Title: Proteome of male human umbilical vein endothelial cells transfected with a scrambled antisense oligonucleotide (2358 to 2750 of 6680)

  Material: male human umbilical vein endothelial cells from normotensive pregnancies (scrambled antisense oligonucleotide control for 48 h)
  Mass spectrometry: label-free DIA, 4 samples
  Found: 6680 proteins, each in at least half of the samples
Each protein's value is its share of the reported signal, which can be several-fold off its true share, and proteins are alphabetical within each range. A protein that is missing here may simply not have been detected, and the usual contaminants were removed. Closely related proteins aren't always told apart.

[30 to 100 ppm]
  Multidrug resistance-associated protein 1 (ABCC1)
  ATP-binding cassette sub-family D member 3 (ABCD3)
  sn-1-specific diacylglycerol lipase ABHD11 (ABHD11)
  3-ketoacyl-CoA thiolase, peroxisomal (ACAA1)
  Complex I assembly factor ACAD9, mitochondrial (ACAD9)
  Acyl-coenzyme A thioesterase 1 (ACOT1)
  Peroxisomal acyl-coenzyme A oxidase 3 (ACOX3)
  Actin-related protein 10 (ACTR10)
  Alpha-adducin (ADD1)
  Actin filament-associated protein 1 (AFAP1)
  RAC-alpha serine/threonine-protein kinase (AKT1)
  Dolichyl-phosphate beta-glucosyltransferase (ALG5)
  Angiomotin-like protein 2 (AMOTL2)
  Anaphase-promoting complex subunit 1 (ANAPC1)
  Anaphase-promoting complex subunit 5 (ANAPC5)
  Ankyrin repeat and KH domain-containing protein 1 (ANKHD1)
  Serine/threonine-protein phosphatase 6 regulatory ankyrin repeat subunit A (ANKRD28)
  Arf-GAP with Rho-GAP domain, ANK repeat and PH domain-containing protein 1 (ARAP1)
  Arf-GAP with Rho-GAP domain, ANK repeat and PH domain-containing protein 3 (ARAP3)
  ADP-ribosylation factor GTPase-activating protein 2 (ARFGAP2)
  ADP-ribosylation factor GTPase-activating protein 3 (ARFGAP3)
  Rho GTPase-activating protein 17 (ARHGAP17)
  Rho GTPase-activating protein 31 (ARHGAP31)
  Rho guanine nucleotide exchange factor 7 (ARHGEF7)
  AT-rich interactive domain-containing protein 1A (ARID1A)
  Probable bifunctional dTTP/UTP pyrophosphatase/methyltransferase protein (ASMTL)
  Atlastin-2 (ATL2)
  ATP synthase F(1) complex subunit epsilon, mitochondrial (ATP5F1E/ATP5F1EP2)
  Renin receptor (ATP6AP2)
  V-type proton ATPase 116 kDa subunit a 2 (ATP6V0A2)
  V-type proton ATPase subunit F (ATP6V1F)
  Tyrosine-protein kinase receptor UFO (AXL)
  Pre-mRNA-splicing factor SPF27 (BCAS2)
  Beclin-1 (BECN1)
  Ribosome biogenesis protein BOP1 (BOP1)
  3'(2'),5'-bisphosphate nucleotidase 1 (BPNT1)
  Protein BRICK1 (BRK1)
  Uncharacterized protein C11orf98 (C11orf98)
  UPF0449 protein C19orf25 (C19orf25)
  Caspase-8 (CASP8)
  Core-binding factor subunit beta (CBFB)
  E3 ubiquitin-protein ligase CBL (CBL)
  E3 ubiquitin-protein ligase CBL-B (CBLB)
  Coiled-coil and C2 domain-containing protein 1A (CC2D1A)
  G2/mitotic-specific cyclin-B2 (CCNB2)
  CD99 antigen (CD99)
  Cyclin-dependent kinase 11B (CDK11B)
  Cyclin-dependent kinase 17 (CDK17)
  Cyclin-dependent kinase 2 (CDK2)
  CUGBP Elav-like family member 1 (CELF1)
  Calcium homeostasis endoplasmic reticulum protein (CHERP)
  Probable cytosolic iron-sulfur protein assembly protein CIAO1 (CIAO1)
  Anamorsin (CIAPIN1)
  C-type lectin domain family 14 member A (CLEC14A)
  CCR4-NOT transcription complex subunit 6-like (CNOT6L)
  Protein canopy homolog 3 (CNPY3)
  Conserved oligomeric Golgi complex subunit 1 (COG1)
  Collagen alpha-1(IV) chain (COL4A1)
  COMM domain-containing protein 4 (COMMD4)
  Coatomer subunit gamma-2 (COPG2)
  COP9 signalosome complex subunit 7b (COPS7B)
  Cytochrome c oxidase subunit 6A1, mitochondrial (COX6A1)
  Casein kinase I isoform epsilon (CSNK1E)
  Cleavage stimulation factor subunit 2 (CSTF2)
  RNA polymerase-associated protein CTR9 homolog (CTR9)
  Cullin-3 (CUL3)
  Spliceosome-associated protein CWC15 homolog (CWC15)
  CWF19-like protein 1 (CWF19L1)
  Lanosterol 14-alpha demethylase (CYP51A1)
  Dynactin subunit 3 (DCTN3)
  DCN1-like protein 1 (DCUN1D1)
  Probable ATP-dependent RNA helicase DDX20 (DDX20)
  ATP-dependent RNA helicase DDX24 (DDX24)
  Probable ATP-dependent RNA helicase DDX49 (DDX49)
  Probable ATP-dependent RNA helicase DDX60 (DDX60)
  Dynein axonemal assembly factor 5 (DNAAF5)
  DnaJ homolog subfamily B member 14 (DNAJB14)
  DnaJ homolog subfamily C member 17 (DNAJC17)
  DnaJ homolog subfamily C member 3 (DNAJC3)
  Aspartyl aminopeptidase (DNPEP)
  Dedicator of cytokinesis protein 7 (DOCK7)
  Dedicator of cytokinesis protein 9 (DOCK9)
  Dipeptidyl peptidase 2 (DPP7)
  Dual specificity protein phosphatase 3 (DUSP3)
  3-beta-hydroxysteroid-Delta(8),Delta(7)-isomerase (EBP)
  Ethylmalonyl-CoA decarboxylase (ECHDC1)
  Early endosome antigen 1 (EEA1)
  Elongation factor-like GTPase 1 (EFL1)
  Ephrin-B1 (EFNB1)
  Eukaryotic translation initiation factor 4E-binding protein 1 (EIF4EBP1)
  Eukaryotic translation initiation factor 4 gamma 3 (EIF4G3)
  Elongator complex protein 1 (ELP1)
  Emerin (EMD)
  Alpha-endosulfine (ENSA)
  Transcription and mRNA export factor ENY2 (ENY2)
  Band 4.1-like protein 2 (EPB41L2)
  Band 4.1-like protein 3 (EPB41L3)
  DNA excision repair protein ERCC-6-like (ERCC6L)
  Transcriptional regulator ERG (ERG)
  Extended synaptotagmin-2 (ESYT2)
  Electron transfer flavoprotein-ubiquinone oxidoreductase, mitochondrial (ETFDH)
  Exocyst complex component 2 (EXOC2)
  Exocyst complex component 8 (EXOC8)
  Exosome complex component 10 (EXOSC10)
  Exosome complex component MTR3 (EXOSC6)
  FAD synthase (FLAD1)
  Vascular endothelial growth factor receptor 3 (FLT4)
  Fibronectin type III domain-containing protein 3B (FNDC3B)
  Protein farnesyltransferase/geranylgeranyltransferase type-1 subunit alpha (FNTA)
  Follistatin-related protein 1 (FSTL1)
  Alpha-ketoglutarate-dependent dioxygenase FTO (FTO)
  pre-rRNA 2'-O-ribose RNA methyltransferase FTSJ3 (FTSJ3)
  RNA-binding protein FXR2 (FXR2)
  Gamma-aminobutyric acid receptor-associated protein-like 2 (GABARAPL2)
  ARF GTPase-activating protein GIT1 (GIT1)
  Glia maturation factor gamma (GMFG)
  Guanine nucleotide-binding protein-like 1 (GNL1)
  Golgin subfamily A member 4 (GOLGA4)
  Growth factor receptor-bound protein 14 (GRB14)
  Beta-adrenergic receptor kinase 1 (GRK2)
  Haloacid dehalogenase-like hydrolase domain-containing 5 (HDHD5)
  Probable E3 ubiquitin-protein ligase HERC4 (HERC4)
  Protein HGH1 homolog (HGH1)
  Adenosine 5'-monophosphoramidase HINT2 (HINT2)
  Hexokinase-2 (HK2)
  Porphobilinogen deaminase (HMBS)
  High mobility group protein HMGI-C (HMGA2)
  Hydroxymethylglutaryl-CoA synthase, cytoplasmic (HMGCS1)
  Heat shock 70 kDa protein 14 (HSPA14)
  Hsp70-binding protein 1 (HSPBP1)
  Huntingtin (HTT)
  Interferon-induced protein with tetratricopeptide repeats 2 (IFIT2)
  Cation-independent mannose-6-phosphate receptor (IGF2R)
  U3 small nucleolar ribonucleoprotein protein IMP3 (IMP3)
  Inosine-5'-monophosphate dehydrogenase 1 (IMPDH1)
  Integrator complex subunit 13 (INTS13)
  Importin-11 (IPO11)
  Immunity-related GTPase family Q protein (IRGQ)
  IST1 homolog (IST1)
  E3 ubiquitin-protein ligase Itchy homolog (ITCH)
  Integrin beta-3 (ITGB3)
  Inosine triphosphate pyrophosphatase (ITPA)
  Keratin, type I cytoskeletal 18 (KRT18)
  Kynurenine--oxoglutarate transaminase 3 (KYAT3)
  Laminin subunit alpha-4 (LAMA4)
  Ragulator complex protein LAMTOR3 (LAMTOR3)
  Ragulator complex protein LAMTOR5 (LAMTOR5)
  La-related protein 4B (LARP4B)
  LIM and senescent cell antigen-like-containing domain protein 1 (LIMS1)
  Lysophosphatidylcholine acyltransferase 1 (LPCAT1)
  Leucine-rich repeat and calponin homology domain-containing protein 1 (LRCH1)
  Volume-regulated anion channel subunit LRRC8A (LRRC8A)
  Cell growth-regulating nucleolar protein (LYAR)
  Lysophospholipase-like protein 1 (LYPLAL1)
  Cation-dependent mannose-6-phosphate receptor (M6PR)
  Mitotic spindle assembly checkpoint protein MAD1 (MAD1L1)
  Endoplasmic reticulum mannosyl-oligosaccharide 1,2-alpha-mannosidase (MAN1B1)
  Mesencephalic astrocyte-derived neurotrophic factor (MANF)
  Mitogen-activated protein kinase kinase kinase 11 (MAP3K11)
  Mitogen-activated protein kinase 14 (MAPK14)
  MARCKS-related protein (MARCKSL1)
  Methylcrotonoyl-CoA carboxylase beta chain, mitochondrial (MCCC2)
  Midasin (MDN1)
  Mediator of RNA polymerase II transcription subunit 10 (MED10)
  Hepatocyte growth factor receptor (MET)
  Methionine aminopeptidase 1 (METAP1)
  Proliferation marker protein Ki-67 (MKI67)
  Neprilysin (MME)
  ATPase MORC2 (MORC2)
  U3 small nucleolar ribonucleoprotein protein MPP10 (MPHOSPH10)
  Mannose-6-phosphate isomerase (MPI)
  Methylthioribose-1-phosphate isomerase (MRI1)
  Large ribosomal subunit protein bL17m (MRPL17)
  Large ribosomal subunit protein bL21m (MRPL21)
  Large ribosomal subunit protein uL22m (MRPL22)
  Large ribosomal subunit protein mL41 (MRPL41)
  Large ribosomal subunit protein mL44 (MRPL44)
  Large ribosomal subunit protein mL53 (MRPL53)
  Large ribosomal subunit protein mL66 (MRPS18A)
  Small ribosomal subunit protein mS22 (MRPS22)
  Small ribosomal subunit protein mS23 (MRPS23)
  Small ribosomal subunit protein bS1m (MRPS28)
  Metastasis-associated protein MTA2 (MTA2)
  Protein LYRIC (MTDH)
  Myotubularin-related protein 12 (MTMR12)
  Poly(A) RNA polymerase, mitochondrial (MTPAP)
  Methionine synthase (MTR)
  Multivesicular body subunit 12A (MVB12A)
  Unconventional myosin-Id (MYO1D)
  Unconventional myosin-IXb (MYO9B)
  Mitotic-spindle organizing protein 2B (MZT2B)
  N-alpha-acetyltransferase 25, NatB auxiliary subunit (NAA25)
  Neurobeachin-like protein 2 (NBEAL2)
  Nuclear cap-binding protein subunit 1 (NCBP1)
  NADH dehydrogenase [ubiquinone] 1 alpha subcomplex subunit 12 (NDUFA12)
  NADH dehydrogenase [ubiquinone] 1 alpha subcomplex subunit 5 (NDUFA5)
  NADH dehydrogenase [ubiquinone] 1 alpha subcomplex subunit 6 (NDUFA6)
  NADH dehydrogenase [ubiquinone] 1 beta subcomplex subunit 10 (NDUFB10)
  NADH dehydrogenase [ubiquinone] 1 beta subcomplex subunit 9 (NDUFB9)
  NADH dehydrogenase [ubiquinone] iron-sulfur protein 2, mitochondrial (NDUFS2)
  NADH dehydrogenase [ubiquinone] flavoprotein 1, mitochondrial (NDUFV1)
  Ribosome quality control complex subunit NEMF (NEMF)
  NFU1 iron-sulfur cluster scaffold homolog, mitochondrial (NFU1)
  Nuclear transcription factor Y subunit beta (NFYB)
  Na(+)/H(+) exchange regulatory cofactor NHE-RF2 (NHERF2)
  H/ACA ribonucleoprotein complex subunit 2 (NHP2)
  Protein NipSnap homolog 1 (NIPSNAP1)
  Protein NipSnap homolog 2 (NIPSNAP2)
  NACHT, LRR and PYD domains-containing protein 1 (NLRP1)
  60S ribosomal export protein NMD3 (NMD3)
  Nucleolar complex protein 4 homolog (NOC4L)
  Nucleolar protein 10 (NOL10)
  Nucleolar and coiled-body phosphoprotein 1 (NOLC1)
  Neuroplastin (NPTN)
  Ribosome biogenesis protein NSA2 homolog (NSA2)
  Vesicle-fusing ATPase (NSF)
  Cytosolic purine 5'-nucleotidase (NT5C2)
  5'-nucleotidase domain-containing protein 2 (NT5DC2)
  N-terminal Xaa-Pro-Lys N-methyltransferase 1 (NTMT1)
  NudC domain-containing protein 2 (NUDCD2)
  NudC domain-containing protein 3 (NUDCD3)
  ADP-sugar pyrophosphatase (NUDT5)
  Nuclear pore complex protein Nup153 (NUP153)
  Nucleoporin Nup43 (NUP43)
  Nuclear pore complex protein Nup50 (NUP50)
  Oxysterol-binding protein 1 (OSBP)
  Oxysterol-binding protein-related protein 11 (OSBPL11)
  Proteasomal ATPase-associated factor 1 (PAAF1)
  RNA polymerase II-associated factor 1 homolog (PAF1)
  Palmdelphin (PALMD)
  Protein PALS1 (PALS1)
  Beta-parvin (PARVB)
  Propionyl-CoA carboxylase alpha chain, mitochondrial (PCCA)
  PEST proteolytic signal-containing nuclear protein (PCNP)
  Prenylcysteine oxidase 1-like (PCYOX1L)
  Protein disulfide-isomerase A5 (PDIA5)
  Sister chromatid cohesion protein PDS5 homolog B (PDS5B)
  Protein pelota homolog (PELO)
  Peroxisomal targeting signal 1 receptor (PEX5)
  Prefoldin subunit 4 (PFDN4)
  Glucose 1,6-bisphosphate synthase (PGM2L1)
  Phosphorylated adapter RNA export protein (PHAX)
  Phosphatidylinositol 4-kinase alpha (PI4KA)
  Phosphatidylinositol 5-phosphate 4-kinase type-2 alpha (PIP4K2A)
  Putative phospholipase B-like 2 (PLBD2)
  Phosphomannomutase 2 (PMM2)
  Phosphomevalonate kinase (PMVK)
  DNA polymerase alpha subunit B (POLA2)
  DNA-directed RNA polymerase I subunit RPA1 (POLR1A)
  DNA-directed RNA polymerase II subunit RPB1 (POLR2A)
  DNA-directed RNA polymerase II subunit RPB9 (POLR2I)
  Nuclear envelope pore membrane protein POM 121 (POM121)
  Ribonucleases P/MRP protein subunit POP1 (POP1)
  Suppressor of SWI4 1 homolog (PPAN)
  Peptidyl-prolyl cis-trans isomerase-like 3 (PPIL3)
  Protein phosphatase 1 regulatory subunit 12A (PPP1R12A)
  Phostensin (PPP1R18)
  Serine/threonine-protein phosphatase 2A 56 kDa regulatory subunit gamma isoform (PPP2R5C)
  Serine/threonine-protein phosphatase 4 regulatory subunit 2 (PPP4R2)
  Peptidylprolyl isomerase domain and WD repeat-containing protein 1 (PPWD1)
  PRA1 family protein 2 (PRAF2)
  Peroxiredoxin-4 (PRDX4)
  Serine/threonine-protein kinase PRP4 homolog (PRP4K)
  Pre-mRNA-processing factor 6 (PRPF6)
  Protein PRRC2A (PRRC2A)
  Protein PRRC2C (PRRC2C)
  Phosphatidylserine synthase 1 (PTDSS1)
  Prostaglandin E synthase 2 (PTGES2)
  Prostaglandin F2 receptor negative regulator (PTGFRN)
  Receptor-type tyrosine-protein phosphatase epsilon (PTPRE)
  Receptor-type tyrosine-protein phosphatase kappa (PTPRK)
  Poliovirus receptor (PVR)
  Periodic tryptophan protein 2 homolog (PWP2)
  Apoptosis-associated speck-like protein containing a CARD (PYCARD)
  Sulfhydryl oxidase 2 (QSOX2)
  Ras-related protein Rab-32 (RAB32)
  Ras-related protein Rab-3D (RAB3D)
  Rab3 GTPase-activating protein non-catalytic subunit (RAB3GAP2)
  Ras-related protein Rab-5A (RAB5A)
  Ras-related protein Rab-6C (RAB6C)
  Ras-related protein Rab-9A (RAB9A)
  Guanine nucleotide exchange factor MSS4 (RABIF)
  Rab-like protein 6 (RABL6)
  UV excision repair protein RAD23 homolog A (RAD23A)
  mRNA export factor RAE1 (RAE1)
  Ras-related protein Ral-B (RALB)
  Pre-mRNA-splicing factor RBM22 (RBM22)
  RNA 3'-terminal phosphate cyclase-like protein (RCL1)
  RalBP1-associated Eps domain-containing protein 1 (REPS1)
  Protein RER1 (RER1)
  Oligoribonuclease, mitochondrial (REXO2)
  Replication factor C subunit 5 (RFC5)
  Rho family-interacting cell polarization regulator 1 (RIPOR1)
  E3 ubiquitin-protein ligase RNF25 (RNF25)
  Protein XRP2 (RP2)
  Ribonuclease P protein subunit p40 (RPP40)
  Ras-related protein R-Ras2 (RRAS2)
  Lysine-specific demethylase 9 (RSBN1)
  Reticulon-3 (RTN3)
  SAP30-binding protein (SAP30BP)
  U4/U6.U5 tri-snRNP-associated protein 1 (SART1)
  Secretory carrier-associated membrane protein 1 (SCAMP1)
  Scavenger receptor class B member 1 (SCARB1)
  Secernin-2 (SCRN2)
  Protein transport protein Sec24B (SEC24B)
  Translocation protein SEC63 homolog (SEC63)
  Sentrin-specific protease 3 (SENP3)
  Septin-6 (SEPTIN6)
  Splicing factor, suppressor of white-apricot homolog (SFSWAP)
  Vesicle transport protein SFT2C (SFT2D3)
  SH3 and PX domain-containing protein 2B (SH3PXD2B)
  Nucleotide exchange factor SIL1 (SIL1)
  Zinc transporter 6 (SLC30A6)
  Serine/threonine-protein kinase SMG1 (SMG1)
  SNW domain-containing protein 1 (SNW1)
  Sorting nexin-4 (SNX4)
  Sorbin and SH3 domain-containing protein 2 (SORBS2)
  Spartin (SPART)
  Spindlin-1 (SPIN1)
  Protein spinster homolog 1 (SPNS1)
  Signal peptide peptidase-like 2A (SPPL2A)
  Sepiapterin reductase (SPR)
  Serine/arginine-rich splicing factor 5 (SRSF5)
  Sulfiredoxin-1 (SRXN1)
  Single-stranded DNA-binding protein, mitochondrial (SSBP1)
  Signal transducer and activator of transcription 6 (STAT6)
  Dolichyl-diphosphooligosaccharide--protein glycosyltransferase subunit STT3B (STT3B)
  Syntaxin-10 (STX10)
  Transcription elongation factor SPT6 (SUPT6H)
  Transgelin (TAGLN)
  Deoxyribonuclease TATDN1 (TATDN1)
  Transducin beta-like protein 2 (TBL2)
  TATA box-binding protein-like 1 (TBPL1)
  Transcription elongation regulator 1 (TCERG1)
  Tyrosyl-DNA phosphodiesterase 1 (TDP1)
  Testis-expressed protein 264 (TEX264)
  Protein THEM6 (THEM6)
  THO complex subunit 1 (THOC1)
  THO complex subunit 3 (THOC3)
  Thymocyte nuclear protein 1 (THYN1)
  Translation machinery-associated protein 7 (TMA7)
  Transmembrane emp24 domain-containing protein 1 (TMED1)
  Transmembrane emp24 domain-containing protein 4 (TMED4)
  Proton-transporting V-type ATPase complex assembly regulator TMEM9 (TMEM9)
  Protein O-mannosyl-transferase TMTC3 (TMTC3)
  Transmembrane and ubiquitin-like domain-containing protein 1 (TMUB1)
  DNA topoisomerase 2-alpha (TOP2A)
  DNA topoisomerase 2-beta (TOP2B)
  Trafficking protein particle complex subunit 4 (TRAPPC4)
  Trafficking protein particle complex subunit 8 (TRAPPC8)
  tRNA methyltransferase 10 homolog C (TRMT10C)
  Pre-rRNA-processing protein TSR2 homolog (TSR2)
  Tetratricopeptide repeat protein 38 (TTC38)
  Gamma-tubulin complex component 2 (TUBGCP2)
  Thymidine phosphorylase (TYMP)
  Uveal autoantigen with coiled-coil domains and ankyrin repeats (UACA)
  UDP-N-acetylhexosamine pyrophosphorylase-like protein 1 (UAP1L1)
  Ubiquitin-associated protein 2 (UBAP2)
  Ubiquitin-conjugating enzyme E2 G1 (UBE2G1)
  Ubiquitin-conjugating enzyme E2 H (UBE2H)
  Ubiquitin-conjugating enzyme E2 Q1 (UBE2Q1)
  Ubiquitin-conjugating enzyme E2 R2 (UBE2R2)
  Ubiquitin-conjugating enzyme E2 variant 2 (UBE2V2)
  Ubiquilin-2 (UBQLN2)
  Uridine-cytidine kinase 2 (UCK2)
  Cytochrome b-c1 complex subunit 6, mitochondrial (UQCRH)
  Cytochrome b-c1 complex subunit 8 (UQCRQ)
  Ubiquitin carboxyl-terminal hydrolase 24 (USP24)
  Ubiquitin carboxyl-terminal hydrolase 3 (USP3)
  U3 small nucleolar RNA-associated protein 14 homolog A (UTP14A)
  U3 small nucleolar RNA-associated protein 15 homolog (UTP15)
  U3 small nucleolar RNA-associated protein 4 homolog (UTP4)
  Vesicle-associated membrane protein 3 (VAMP3)
  Vacuolar protein sorting-associated protein 28 homolog (VPS28)
  Vacuolar protein sorting-associated protein 33A (VPS33A)
  VPS35 endosomal protein-sorting factor-like (VPS35L)
  Vacuolar protein sorting-associated protein 45 (VPS45)
  WASH complex subunit 4 (WASHC4)
  WD repeat and HMG-box DNA-binding protein 1 (WDHD1)
  WD repeat-containing protein 11 (WDR11)
  WD repeat-containing protein 18 (WDR18)
  WD repeat-containing protein 3 (WDR3)
  WD repeat-containing protein 47 (WDR47)
  WW domain-containing transcription regulator protein 1 (WWTR1)
  Exportin-4 (XPO4)
  DNA repair protein XRCC4 (XRCC4)
  Protein YIPF5 (YIPF5)
  YTH domain-containing family protein 2 (YTHDF2)
  AN1-type zinc finger protein 1 (ZFAND1)
  Zinc finger protein 185 (ZNF185)
  Cytoplasmic 60S subunit biogenesis factor ZNF622 (ZNF622)
  Zinc finger protein 638 (ZNF638)
  Zinc finger Ran-binding domain-containing protein 2 (ZRANB2)